I79_015153, Adenylosuccinate lyase in Cricetulus griseus [G3HW06]

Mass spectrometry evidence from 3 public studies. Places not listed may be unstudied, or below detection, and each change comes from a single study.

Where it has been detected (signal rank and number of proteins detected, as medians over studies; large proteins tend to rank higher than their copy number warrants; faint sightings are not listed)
  CHO-K1 cells	#650 of 5000 (2 studies, 510 to 790)
  CHO-K1GS cells	#1600 of 4700 (1 study)

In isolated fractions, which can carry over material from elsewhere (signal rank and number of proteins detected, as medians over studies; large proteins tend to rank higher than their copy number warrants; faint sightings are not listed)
  CHO cells, subcellular fractions pooled	#620 of 4600 (1 study)